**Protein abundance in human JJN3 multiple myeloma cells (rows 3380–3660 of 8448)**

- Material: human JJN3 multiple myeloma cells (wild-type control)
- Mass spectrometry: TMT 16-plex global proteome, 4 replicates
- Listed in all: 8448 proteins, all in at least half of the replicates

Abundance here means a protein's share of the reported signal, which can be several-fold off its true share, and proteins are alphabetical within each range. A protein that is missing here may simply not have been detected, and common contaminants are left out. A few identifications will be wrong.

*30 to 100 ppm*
Mth938 domain-containing protein (AAMDC) [Q9H7C9]; Alanyl-tRNA editing protein Aarsd1 (AARSD1) [Q9BTE6]; Palmitoyl-protein thioesterase ABHD10, mitochondrial (ABHD10) [Q9NUJ1]; BRISC complex subunit Abraxas 2 (ABRAXAS2) [Q15018]; Acyl-coenzyme A thioesterase 1 (ACOT1/ACOT2) [Q86TX2]; Lysosomal acid phosphatase (ACP2) [P11117]; Lysophosphatidic acid phosphatase type 6 (ACP6) [Q9NPH0]; Beta-centractin (ACTR1B) [P42025]; Disintegrin and metalloproteinase domain-containing protein 8 (ADAM8) [P78325]; ADP-ribosylhydrolase ARH3 (ADPRS) [Q9NX46]; N(4)-(beta-N-acetylglucosaminyl)-L-asparaginase (AGA) [P20933]; RAC-beta serine/threonine-protein kinase (AKT2) [P31751]; Anaphase-promoting complex subunit 5 (ANAPC5) [Q9UJX4]; Ankyrin repeat domain-containing protein 11 (ANKRD11) [Q6UB99]; Amyloid-beta A4 precursor protein-binding family A member 2 (APBA2) [Q99767]; Apolipoprotein L3 (APOL3) [O95236]; ADP-ribosylation factor 6 (ARF6) [P62330]; ADP-ribosylation factor GTPase-activating protein 1 (ARFGAP1) [Q8N6T3].
Rho guanine nucleotide exchange factor 26 (ARHGEF26) [Q96DR7]; Armadillo repeat-containing protein 8 (ARMC8) [Q8IUR7]; Aspartyl/asparaginyl beta-hydroxylase (ASPH) [Q12797]; Outer mitochondrial transmembrane helix translocase (ATAD1) [Q8NBU5]; Phospholipid-transporting ATPase IF (ATP11B) [Q9Y2G3]; V-type proton ATPase subunit S1 (ATP6AP1) [Q15904]; V-type proton ATPase subunit H (ATP6V1H) [Q9UI12]; ATR-interacting protein (ATRIP) [Q8WXE1]; Methylglutaconyl-CoA hydratase, mitochondrial (AUH) [Q13825]; BAG family molecular chaperone regulator 3 (BAG3) [O95817]; Apoptosis regulator BAX (BAX) [Q07812]; 2-oxoisovalerate dehydrogenase subunit beta, mitochondrial (BCKDHB) [P21953]; Bridge-like lipid transfer protein family member 2 (BLTP2) [Q14667]; Bridge-like lipid transfer protein family member 3B (BLTP3B) [A0JNW5]; Bromodomain-containing protein 3 (BRD3) [Q15059]; Bromodomain-containing protein 7 (BRD7) [Q9NPI1]; Transcription factor IIIB 90 kDa subunit (BRF1) [Q92994]; Ester hydrolase C11orf54 (C11orf54) [Q9H0W9].
Uncharacterized protein C1orf50 (C1orf50) [Q9BV19]; Calcium/calmodulin-dependent protein kinase type IV (CAMK4) [Q16566]; Calmodulin-regulated spectrin-associated protein 2 (CAMSAP2) [Q08AD1]; Caspase-4 (CASP4) [P49662]; E3 ubiquitin-protein ligase CBL-B (CBLB) [Q13191]; Coiled-coil domain-containing protein 12 (CCDC12) [Q8WUD4]; Coiled-coil domain-containing protein 186 (CCDC186) [Q7Z3E2]; Cadherin-17 (CDH17) [Q12864]; Cyclin-dependent kinase 4 inhibitor C (CDKN2C) [P42773]; CGG triplet repeat-binding protein 1 (CGGBP1) [Q9UFW8]; Chromatin assembly factor 1 subunit B (CHAF1B) [Q13112]; Serine/threonine-protein kinase Chk2 (CHEK2) [O96017]; Inhibitor of nuclear factor kappa-B kinase subunit alpha (CHUK) [O15111]; Corepressor interacting with RBPJ 1 (CIR1) [Q86X95]; Citron Rho-interacting kinase (CIT) [O14578]; Chloride intracellular channel protein 2 (CLIC2) [O15247]; Mitochondrial disaggregase (CLPB) [Q9H078]; CCR4-NOT transcription complex subunit 11 (CNOT11) [Q9UKZ1].
Contactin-1 (CNTN1) [Q12860]; Conserved oligomeric Golgi complex subunit 6 (COG6) [Q9Y2V7]; Collagen alpha-2(VI) chain (COL6A2) [P12110]; COP9 signalosome complex subunit 8 (COPS8) [Q99627]; Protein cereblon (CRBN) [Q96SW2]; Cartilage-associated protein (CRTAP) [O75718]; Beta-crystallin B1 (CRYBB1) [P53674]; CST complex subunit CTC1 (CTC1) [Q2NKJ3]; Dipeptidyl peptidase 1 (CTSC) [P53634]; Cathepsin S (CTSS) [P25774]; Cytochrome b5 type B (CYB5B) [O43169]; Cytochrome c (CYCS) [P99999]; Cytoplasmic FMR1-interacting protein 1 (CYFIP1) [Q7L576]; Cytohesin-1 (CYTH1) [Q15438]; mRNA-decapping enzyme 1B (DCP1B) [Q8IZD4]; Phospholipase DDHD1 (DDHD1) [Q8NEL9]; D-dopachrome decarboxylase (DDT/DDTL) [P30046]; Derlin-1 (DERL1) [Q9BUN8].
Dehydrogenase/reductase SDR family member 7B (DHRS7B) [Q6IAN0]; Protein diaphanous homolog 3 (DIAPH3) [Q9NSV4]; Protein kintoun (DNAAF2) [Q9NVR5]; Deoxyribonuclease-2-alpha (DNASE2) [O00115]; DNA (cytosine-5)-methyltransferase 3A (DNMT3A) [Q9Y6K1]; 5-hydroxymethyl-dUMP N-hydrolase (DNPH1) [O43598]; Protein Dr1 (DR1) [Q01658]; Denticleless protein homolog (DTL) [Q9NZJ0]; Dysbindin (DTNBP1) [Q96EV8]; Thymidylate kinase (DTYMK) [P23919]; tRNA-dihydrouridine(16/17) synthase [NAD(P)(+)]-like (DUS1L) [Q6P1R4]; EF-hand calcium-binding domain-containing protein 14 (EFCAB14) [O75071]; EH domain-binding protein 1 (EHBP1) [Q8NDI1]; Eukaryotic translation initiation factor 4E type 2 (EIF4E2) [O60573]; Ribosomal RNA small subunit methyltransferase NEP1 (EMG1) [Q92979]; GTPase Era, mitochondrial (ERAL1) [O75616]; 3'-5' exoribonuclease 1 (ERI1) [Q8IV48]; Splicing factor ESS-2 homolog (ESS2) [Q96DF8].
Exosome complex component MTR3 (EXOSC6) [Q5RKV6]; Acyl-CoA (8-3)-desaturase (FADS1) [O60427]; Constitutive coactivator of peroxisome proliferator-activated receptor gamma (FAM120B) [Q96EK7]; Soluble lamin-associated protein of 75 kDa (FAM169A) [Q9Y6X4]; Protein FAM83H (FAM83H) [Q6ZRV2]; Protein FAM98C (FAM98C) [Q17RN3]; Fibrillin-1 (FBN1) [P35555]; F-box only protein 30 (FBXO30) [Q8TB52]; Fermitin family homolog 1 (FERMT1) [Q9BQL6]; Flotillin-1 (FLOT1) [O75955]; Formin-like protein 2 (FMNL2) [Q96PY5]; Alpha-(1,6)-fucosyltransferase (FUT8) [Q9BYC5]; Gigaxonin (GAN) [Q9H2C0]; Glutamyl-tRNA(Gln) amidotransferase subunit B, mitochondrial (GATB) [O75879]; Gamma-glutamylcyclotransferase (GGCT) [O75223]; ARF GTPase-activating protein GIT2 (GIT2) [Q14161]; Alpha-galactosidase A (GLA) [P06280]; Mannose-1-phosphate guanylyltransferase regulatory subunit alpha (GMPPA) [Q96IJ6].
Guanine nucleotide-binding protein subunit alpha-13 (GNA13) [Q14344]; Golgi phosphoprotein 3-like (GOLPH3L) [Q9H4A5]; Histone H3-7 (H3-7) [Q5TEC6]; Protein HEXIM1 (HEXIM1) [O94992]; HLA class II histocompatibility antigen, DM beta chain (HLA-DMB) [P28068]; SWI/SNF-related matrix-associated actin-dependent regulator of chromatin subfamily E member 1-related (HMG20B) [Q9P0W2]; Heat shock factor-binding protein 1 (HSBP1) [O75506]; Protein HTATIP2 (HTATIP2) [Q9BUP3]; Iron-sulfur cluster assembly factor IBA57, mitochondrial (IBA57) [Q5T440]; Interferon regulatory factor 2 (IRF2) [P14316]; Interferon regulatory factor 2-binding protein 2 (IRF2BP2) [Q7Z5L9]; Iron-sulfur cluster assembly enzyme ISCU (ISCU) [Q9H1K1]; Protein ITPRID2 (ITPRID2) [P28290]; Immunoglobulin J chain (JCHAIN) [P01591]; Bifunctional arginine demethylase and lysyl-hydroxylase JMJD6 (JMJD6) [Q6NYC1]; Histone acetyltransferase KAT6A (KAT6A) [Q92794]; Katanin p80 WD40 repeat-containing subunit B1 (KATNB1) [Q9BVA0]; Kelch repeat and BTB domain-containing protein 8 (KBTBD8) [Q8NFY9].
BTB/POZ domain-containing protein KCTD12 (KCTD12) [Q96CX2]; Uncharacterized protein KIAA1143 (KIAA1143) [Q96AT1]; Uncharacterized protein KIAA2013 (KIAA2013) [Q8IYS2]; Kinesin-like protein KIF20B (KIF20B) [Q96Q89]; Small kinetochore-associated protein (KNSTRN) [Q9Y448]; Kinase suppressor of Ras 1 (KSR1) [Q8IVT5]; L-2-hydroxyglutarate dehydrogenase, mitochondrial (L2HGDH) [Q9H9P8]; Glutathione S-transferase LANCL1 (LANCL1) [O43813]; Lipid droplet-associated hydrolase (LDAH) [Q9H6V9]; DNA ligase 4 (LIG4) [P49917]; LIM and senescent cell antigen-like-containing domain protein 1 (LIMS1) [P48059]; Protein lin-54 homolog (LIN54) [Q6MZP7]; Latent-transforming growth factor beta-binding protein 1 (LTBP1) [Q14766]; Complex III assembly factor LYRM7 (LYRM7) [Q5U5X0]; Beta-mannosidase (MANBA) [O00462]; Myristoylated alanine-rich C-kinase substrate (MARCKS) [P29966]; Myc-associated zinc finger protein (MAZ) [P56270]; Malonyl-CoA-acyl carrier protein transacylase, mitochondrial (MCAT) [Q8IVS2].
Malignant T-cell-amplified sequence 1 (MCTS1/MCTS2) [Q9ULC4]; Mediator of RNA polymerase II transcription subunit 13 (MED13) [Q9UHV7]; N(6)-adenosine-methyltransferase catalytic subunit METTL3 (METTL3) [Q86U44]; Microsomal glutathione S-transferase 1 (MGST1) [P10620]; Ubiquitin carboxyl-terminal hydrolase MINDY-1 (MINDY1) [Q8N5J2]; Mitochondrial intermediate peptidase (MIPEP) [Q99797]; Corrinoid adenosyltransferase MMAB (MMAB) [Q96EY8]; DNA-3-methyladenine glycosylase (MPG) [P29372]; Large ribosomal subunit protein mL65 (MRPS30) [Q9NP92]; Small ribosomal subunit protein mS34 (MRPS34) [P82930]; Mitochondrial fission regulator 1 (MTFR1) [Q15390]; Myotubularin (MTM1) [Q13496]; 5-taurinomethyluridine-[tRNA] synthase subunit MTO1, mitochondrial (MTO1) [Q9Y2Z2]; Myc proto-oncogene protein (MYC) [P01106]; Myosin light chain kinase, smooth muscle (MYLK) [Q15746]; Unconventional myosin-XIX (MYO19) [Q96H55]; Deubiquitinase MYSM1 (MYSM1) [Q5VVJ2]; N-acetyl-D-glucosamine kinase (NAGK) [Q9UJ70].
Nuclear prelamin A recognition factor (NARF) [Q9UHQ1]; Nuclear cap-binding protein subunit 3 (NCBP3) [Q53F19]; Complex I intermediate-associated protein 30, mitochondrial (NDUFAF1) [Q9Y375]; NADH dehydrogenase [ubiquinone] 1 beta subcomplex subunit 6 (NDUFB6) [O95139]; NIF3-like protein 1 (NIF3L1) [Q9GZT8]; Protein NipSnap homolog 3A (NIPSNAP3A) [Q9UFN0]; Notchless protein homolog 1 (NLE1) [Q9NVX2]; Sterol-4-alpha-carboxylate 3-dehydrogenase, decarboxylating (NSDHL) [Q15738]; 5'(3')-deoxyribonucleotidase, cytosolic type (NT5C) [Q8TCD5]; Cytosolic purine 5'-nucleotidase (NT5C2) [P49902]; 5'-nucleotidase domain-containing protein 1 (NT5DC1) [Q5TFE4]; Mitochondrial coenzyme A diphosphatase NUDT8 (NUDT8) [Q8WV74]; Inositol polyphosphate 5-phosphatase OCRL (OCRL) [Q01968]; Origin recognition complex subunit 2 (ORC2) [Q13416]; Serine/threonine-protein kinase PAK 1 (PAK1) [Q13153]; Ethanolamine-phosphate cytidylyltransferase (PCYT2) [Q99447]; Pyridoxal kinase (PDXK) [O00764]; Peroxisomal membrane protein 11B (PEX11B) [O96011].
Peroxisomal targeting signal 1 receptor (PEX5) [P50542]; Serine/threonine-protein phosphatase PGAM5, mitochondrial (PGAM5) [Q96HS1]; Glycerol-3-phosphate phosphatase (PGP) [A6NDG6]; PHD finger protein 10 (PHF10) [Q8WUB8]; Progesterone-induced-blocking factor 1 (PIBF1) [Q8WXW3]; GPI-anchor transamidase (PIGK) [Q92643]; Phosphatidylinositol 3-kinase regulatory subunit beta (PIK3R2) [O00459]; Pleckstrin homology domain-containing family F member 2 (PLEKHF2) [Q9H8W4]; Serine/threonine-protein kinase PLK1 (PLK1) [P53350]; DNA-directed RNA polymerase II subunit GRINL1A (POLR2M) [P0CAP2]; Peptidyl-prolyl cis-trans isomerase-like 1 (PPIL1) [Q9Y3C6]; Protein phosphatase 1A (PPM1A) [P35813]; Protein phosphatase 1B (PPM1B) [O75688]; Protein phosphatase 1H (PPM1H) [Q9ULR3]; Protein phosphatase 1 regulatory subunit 12C (PPP1R12C) [Q9BZL4]; Protein phosphatase 1 regulatory inhibitor subunit 16B (PPP1R16B) [Q96T49]; Serine/threonine-protein phosphatase 2A catalytic subunit beta isoform (PPP2CB) [P62714]; Peroxiredoxin-5, mitochondrial (PRDX5) [P30044].
PRKR-interacting protein 1 (PRKRIP1) [Q9H875]; Ribose-phosphate pyrophosphokinase 1 (PRPS1) [P60891]; Proteasome subunit alpha type-3 (PSMA3) [P25788]; 26S proteasome non-ATPase regulatory subunit 9 (PSMD9) [O00233]; Pentatricopeptide repeat-containing protein 1, mitochondrial (PTCD1) [O75127]; Serine/threonine-protein phosphatase 2A activator (PTPA) [Q15257]; Ras-related protein Rab-5B (RAB5B) [P61020]; Rab-like protein 6 (RABL6) [Q3YEC7]; E3 ubiquitin-protein ligase RAD18 (RAD18) [Q9NS91]; DNA repair and recombination protein RAD54B (RAD54B) [Q9Y620]; Ras-related protein Rap-2a (RAP2A) [P10114]; Histone-binding protein RBBP4 (RBBP4) [Q09028]; Retinoblastoma-like protein 2 (RBL2) [Q08999]; RNA-binding protein 42 (RBM42) [Q9BTD8]; Replication factor C subunit 3 (RFC3) [P40938]; Rho-related GTP-binding protein RhoG (RHOG) [P84095]; Replication protein A 14 kDa subunit (RPA3) [P35244]; Regulation of nuclear pre-mRNA domain-containing protein 1A (RPRD1A) [Q96P16].
Small ribosomal subunit protein uS8 (RPS15A) [P62244]; Small ribosomal subunit protein eS25 (RPS25) [P62851]; Ribosomal protein S6 kinase alpha-4 (RPS6KA4) [O75676]; Mitochondrial mRNA pseudouridine synthase RPUSD3 (RPUSD3) [Q6P087]; Serine/Arginine-related protein 53 (RSRC1) [Q96IZ7]; Small COPII coat GTPase SAR1A (SAR1A) [Q9NR31]; Secretory carrier-associated membrane protein 1 (SCAMP1) [O15126]; Retinoid-inducible serine carboxypeptidase (SCPEP1) [Q9HB40]; Stromal cell-derived factor 2-like protein 1 (SDF2L1) [Q9HCN8]; Protein transport protein Sec61 subunit alpha isoform 1 (SEC61A1) [P61619]; Nucleoporin SEH1 (SEH1L) [Q96EE3]; Pigment epithelium-derived factor (SERPINF1) [P36955]; Actin-histidine N-methyltransferase (SETD3) [Q86TU7]; Spindle and kinetochore-associated protein 3 (SKA3) [Q8IX90]; SLAIN motif-containing protein 2 (SLAIN2) [Q9P270]; Acetyl-coenzyme A transporter 1 (SLC33A1) [O00400]; Solute carrier family 35 member E1 (SLC35E1) [Q96K37]; Anion exchange protein 2 (SLC4A2) [P04920].
Pre-mRNA-splicing factor SLU7 (SLU7) [O95391]; Telomerase-binding protein EST1A (SMG6) [Q86US8]; Vacuolar-sorting protein SNF8 (SNF8) [Q96H20]; STAM-binding protein (STAMBP) [O95630]; Serine/threonine-protein kinase 33 (STK33) [Q9BYT3]; Striatin (STRN) [O43815]; Syntaxin-10 (STX10) [O60499]; Syntaxin-18 (STX18) [Q9P2W9]; Syntaxin-5 (STX5) [Q13190]; Small ubiquitin-related modifier 1 (SUMO1) [P63165]; Transcription initiation factor TFIID subunit 3 (TAF3) [Q5VWG9]; Transcription initiation factor TFIID subunit 7 (TAF7) [Q15545]; Serine/threonine-protein kinase TAO1 (TAOK1) [Q7L7X3]; Threonine--tRNA ligase 2, cytoplasmic (TARS3) [A2RTX5]; Tax1-binding protein 1 (TAX1BP1) [Q86VP1]; TBC1 domain family member 23 (TBC1D23) [Q9NUY8]; Protein THEMIS2 (THEMIS2) [Q5TEJ8]; Mitochondrial import inner membrane translocase subunit Tim8 A (TIMM8A) [O60220].
Metalloproteinase inhibitor 2 (TIMP2) [P16035]; TIP41-like protein (TIPRL) [O75663]; Tight junction-associated protein 1 (TJAP1) [Q5JTD0]; Transmembrane channel-like protein 6 (TMC6) [Q7Z403]; Transmembrane protein 209 (TMEM209) [Q96SK2]; Transmembrane protein 65 (TMEM65) [Q6PI78]; Torsin-1A (TOR1A) [O14656]; Tripeptidyl-peptidase 1 (TPP1) [O14773]; Trafficking protein particle complex subunit 12 (TRAPPC12) [Q8WVT3]; Transient receptor potential cation channel subfamily V member 2 (TRPV2) [Q9Y5S1]; Gamma-tubulin complex component 6 (TUBGCP6) [Q96RT7]; Twinkle mtDNA helicase (TWNK) [Q96RR1]; Non-receptor tyrosine-protein kinase TYK2 (TYK2) [P29597]; Thymidylate synthase (TYMS) [P04818]; Ubiquitin carboxyl-terminal hydrolase isozyme L3 (UCHL3) [P15374]; Ubiquitin recognition factor in ER-associated degradation protein 1 (UFD1) [Q92890]; Vesicle transport protein USE1 (USE1) [Q9NZ43]; Ubiquitin carboxyl-terminal hydrolase 25 (USP25) [Q9UHP3].
Intermembrane lipid transfer protein VPS13B (VPS13B) [Q7Z7G8]; WD repeat and FYVE domain-containing protein 1 (WDFY1) [Q8IWB7]; GATOR2 complex protein WDR59 (WDR59) [Q6PJI9]; Protein wntless homolog (WLS) [Q5T9L3]; Bifunctional 3'-5' exonuclease/ATP-dependent helicase WRN (WRN) [Q14191]; Y-box-binding protein 3 (YBX3) [P16989]; Splicing factor YJU2 (YJU2) [Q9BW85]; Transcriptional regulator Kaiso (ZBTB33) [Q86T24]; BUB3-interacting and GLEBS motif-containing protein ZNF207 (ZNF207) [O43670]; Zinc finger protein 668 (ZNF668) [Q96K58]; Zinc finger protein 800 (ZNF800) [Q2TB10].